SM 18:1;O2/22:2

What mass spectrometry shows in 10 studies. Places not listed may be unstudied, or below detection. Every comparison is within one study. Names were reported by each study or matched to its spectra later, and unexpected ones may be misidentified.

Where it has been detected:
- blood serum (Mus musculus)	2 studies
- blood plasma (Homo sapiens)	1 study
- esophagus (Homo sapiens)	1 study
- bone (Homo sapiens)	1 study
- T3M4 cells (Homo sapiens)	1 study
- liver (Mus musculus)	1 study
- cerebral cortex (Mus musculus)	1 study
- white adipose tissue (Myotis lucifugus)	1 study

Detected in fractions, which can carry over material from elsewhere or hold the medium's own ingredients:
- SH-SY5Y cells, endolysosomes (Homo sapiens)	1 study

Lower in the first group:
- deoxycholic acid in drinking water vs plain water, both on chow diet, in serum of adult male C57BL/6 mice: 1.7-fold (n=11)